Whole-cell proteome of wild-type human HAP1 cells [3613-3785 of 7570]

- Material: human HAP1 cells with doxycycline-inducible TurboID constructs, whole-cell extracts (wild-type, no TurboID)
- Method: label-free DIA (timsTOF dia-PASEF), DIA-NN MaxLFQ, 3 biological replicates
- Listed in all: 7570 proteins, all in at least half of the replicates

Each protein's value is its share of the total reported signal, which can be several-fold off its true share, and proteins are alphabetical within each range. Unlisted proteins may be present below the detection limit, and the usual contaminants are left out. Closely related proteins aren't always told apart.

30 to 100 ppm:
- ABI2, Abl interactor 2
- ABRAXAS2, BRISC complex subunit Abraxas 2
- ACOX3, Peroxisomal acyl-coenzyme A oxidase 3
- ADPGK, ADP-dependent glucokinase
- AGK, Acylglycerol kinase, mitochondrial
- AMDHD2, N-acetylglucosamine-6-phosphate deacetylase
- AP3S2, AP-3 complex subunit sigma-2
- ARID2, AT-rich interactive domain-containing protein 2
- ARMH3, Armadillo-like helical domain-containing protein 3
- ASMTL, Probable bifunctional dTTP/UTP pyrophosphatase/methyltransferase protein
- ATG9A, Autophagy-related protein 9A
- ATP13A1, Endoplasmic reticulum transmembrane helix translocase
- ATRIP, ATR-interacting protein
- ATRX, Transcriptional regulator ATRX
- BABAM1, BRISC and BRCA1-A complex member 1
- BACC1, BPTF-associated chromatin complex component 1
- BNIP1, Vesicle transport protein SEC20
- C11orf68, UPF0696 protein C11orf68
- CALCOCO2, Calcium-binding and coiled-coil domain-containing protein 2
- CARNMT1, Carnosine N-methyltransferase
- CCDC25, Coiled-coil domain-containing protein 25
- CCDC93, Coiled-coil domain-containing protein 93
- CCNK, Cyclin-K
- CCP110, Centriolar coiled-coil protein of 110 kDa
- CD151, CD151 antigen
- CDC45, Cell division control protein 45 homolog
- CDC6, Cell division control protein 6 homolog
- CFAP298, Cilia- and flagella-associated protein 298
- CFAP36, Cilia- and flagella-associated protein 36
- CHEK1, Serine/threonine-protein kinase Chk1
- CHST14, Carbohydrate sulfotransferase 14
- CISD2, CDGSH iron-sulfur domain-containing protein 2
- CKAP2L, Cytoskeleton-associated protein 2-like
- CLK3, Dual specificity protein kinase CLK3
- CNOT10, CCR4-NOT transcription complex subunit 10
- CNOT2, CCR4-NOT transcription complex subunit 2
- COPRS, Coordinator of PRMT5 and differentiation stimulator
- CREB1, Cyclic AMP-responsive element-binding protein 1
- CREBBP, CREB-binding protein
- CRYM, Ketimine reductase mu-crystallin
- DACH1, Dachshund homolog 1
- DAGLB, Diacylglycerol lipase-beta
- DBT, Lipoamide acyltransferase component of branched-chain alpha-keto acid dehydrogenase complex, mitochondrial
- DDX55, ATP-dependent RNA helicase DDX55
- DHX33, ATP-dependent RNA helicase DHX33
- DNAJC11, DnaJ homolog subfamily C member 11
- DPPA4, Developmental pluripotency-associated protein 4
- EEF1AKMT2, EEF1A lysine methyltransferase 2
- EIPR1, EARP and GARP complex-interacting protein 1
- ELOVL5, Very long chain fatty acid elongase 5
- EMC6, ER membrane protein complex subunit 6
- ERAP1, Endoplasmic reticulum aminopeptidase 1
- ERCC3, General transcription and DNA repair factor IIH helicase/translocase subunit XPB
- ERI1, 3'-5' exoribonuclease 1
- EXOC4, Exocyst complex component 4
- FADD, FAS-associated death domain protein
- FAM124A, Protein FAM124A
- FAM162A, Protein FAM162A
- FAM91A1, Protein FAM91A1
- FOXK2, Forkhead box protein K2
- FPGS, Folylpolyglutamate synthase, mitochondrial
- FRA10AC1, Protein FRA10AC1
- FRYL, Protein furry homolog-like
- FSD1, Fibronectin type III and SPRY domain-containing protein 1
- GEMIN7, Gem-associated protein 7
- GGH, Gamma-glutamyl hydrolase
- GHITM, Growth hormone-inducible transmembrane protein
- GINS3, DNA replication complex GINS protein PSF3
- GLCCI1, Glucocorticoid-induced transcript 1 protein
- GOSR2, Golgi SNAP receptor complex member 2
- GPRASP2, G-protein coupled receptor-associated sorting protein 2
- GTF3C2, General transcription factor 3C polypeptide 2
- HAUS2, HAUS augmin-like complex subunit 2
- HAUS8, HAUS augmin-like complex subunit 8
- HERC4, Probable E3 ubiquitin-protein ligase HERC4
- HINT3, Adenosine 5'-monophosphoramidase HINT3
- HIP1R, Huntingtin-interacting protein 1-related protein
- HTT, Huntingtin
- KLHDC4, Kelch domain-containing protein 4
- LBH, Protein LBH
- LIMD2, LIM domain-containing protein 2
- LPCAT1, Lysophosphatidylcholine acyltransferase 1
- LSR, Lipolysis-stimulated lipoprotein receptor
- LUZP1, Leucine zipper protein 1
- MAP4K3, Mitogen-activated protein kinase kinase kinase kinase 3
- MB21D2, Nucleotidyltransferase MB21D2
- MED10, Mediator of RNA polymerase II transcription subunit 10
- MEN1, Menin
- MINDY3, Ubiquitin carboxyl-terminal hydrolase MINDY-3
- MIPEP, Mitochondrial intermediate peptidase
- MLEC, Malectin
- MPDU1, Mannose-P-dolichol utilization defect 1 protein
- MRPL21, Large ribosomal subunit protein bL21m
- MRPL3, Large ribosomal subunit protein uL3m
- MRPS25, Small ribosomal subunit protein mS25
- MTCH1, Mitochondrial carrier homolog 1
- MTPAP, Poly(A) RNA polymerase, mitochondrial
- NCK1, SH2/SH3 adapter protein NCK1
- NDUFB3, NADH dehydrogenase [ubiquinone] 1 beta subcomplex subunit 3
- NHERF2, Na(+)/H(+) exchange regulatory cofactor NHE-RF2
- NHSL1, NHS-like protein 1
- OS9, Protein OS-9
- OVCA2, Esterase OVCA2
- PAAT, ATPase PAAT
- PAK1, Serine/threonine-protein kinase PAK 1
- PAPSS2, Bifunctional 3'-phosphoadenosine 5'-phosphosulfate synthase 2
- PDPR, Pyruvate dehydrogenase phosphatase regulatory subunit, mitochondrial
- PEX14, Peroxisomal membrane protein PEX14
- PGGT1B, Geranylgeranyl transferase type-1 subunit beta
- PIGK, GPI-anchor transamidase
- PIP4K2B, Phosphatidylinositol 5-phosphate 4-kinase type-2 beta
- PIP4K2C, Phosphatidylinositol 5-phosphate 4-kinase type-2 gamma
- PLD3, 5'-3' exonuclease PLD3
- POP7, Ribonuclease P protein subunit p20
- PPFIA1, Liprin-alpha-1
- PPP1R14B, Protein phosphatase 1 regulatory subunit 14B
- PRKACA, cAMP-dependent protein kinase catalytic subunit alpha
- PSME3IP1, PSME3-interacting protein
- PTS, 6-pyruvoyl tetrahydrobiopterin synthase
- PUDP, Pseudouridine-5'-phosphatase
- RAP2B, Ras-related protein Rap-2b
- RAP2C, Ras-related protein Rap-2c
- RBFOX2, RNA binding protein fox-1 homolog 2
- RBM45, RNA-binding protein 45
- RNF7, RING-box protein 2
- RSBN1L, Lysine-specific demethylase RSBN1L
- SASS6, Spindle assembly abnormal protein 6 homolog
- SEC14L2, SEC14-like protein 2
- SEPTIN5, Septin-5
- SETD7, Histone-lysine N-methyltransferase SETD7
- SGF29, SAGA-associated factor 29
- SHOC2, Leucine-rich repeat protein SHOC-2
- SLC30A7, Zinc transporter 7
- SLC39A14, Metal cation symporter ZIP14
- SPAST, Spastin
- SPCS1, Signal peptidase complex subunit 1
- SPOUT1, 28S rRNA (uridine-N(3))-methyltransferase
- SPRYD7, SPRY domain-containing protein 7
- SRP19, Signal recognition particle 19 kDa protein
- SRPK2, SRSF protein kinase 2
- STAM2, Signal transducing adapter molecule 2
- STAT2, Signal transducer and activator of transcription 2
- STK3, Serine/threonine-protein kinase 3
- SUDS3, Sin3 histone deacetylase corepressor complex component SDS3
- SURF1, Surfeit locus protein 1
- SYNGR2, Synaptogyrin-2
- TBC1D23, TBC1 domain family member 23
- TECR, Very-long-chain enoyl-CoA reductase
- TELO2, Telomere length regulation protein TEL2 homolog
- TMEM115, Transmembrane protein 115
- TMEM126A, Transmembrane protein 126A
- TNFRSF10B, Tumor necrosis factor receptor superfamily member 10B
- TOR1A, Torsin-1A
- TOR1AIP2, Torsin-1A-interacting protein 2
- TPP1, Tripeptidyl-peptidase 1
- TRIM26, Tripartite motif-containing protein 26
- TTC28, Tetratricopeptide repeat protein 28
- TTC9C, Tetratricopeptide repeat protein 9C
- UBAP1, Ubiquitin-associated protein 1
- UFSP2, Ufm1-specific protease 2
- USP13, Ubiquitin carboxyl-terminal hydrolase 13
- USP34, Ubiquitin carboxyl-terminal hydrolase 34
- VPS11, Vacuolar protein sorting-associated protein 11 homolog
- VPS26C, Vacuolar protein sorting-associated protein 26C
- VPS52, Vacuolar protein sorting-associated protein 52 homolog
- WARS2, Tryptophan--tRNA ligase, mitochondrial
- WDR19, WD repeat-containing protein 19
- WDR46, WD repeat-containing protein 46
- YIPF3, Protein YIPF3
- YY1, Transcriptional repressor protein YY1
- ZFYVE16, Zinc finger FYVE domain-containing protein 16
- ZNF574, Zinc finger protein 574
- ZWINT, Outer kinetochore KNL1 complex subunit ZWINT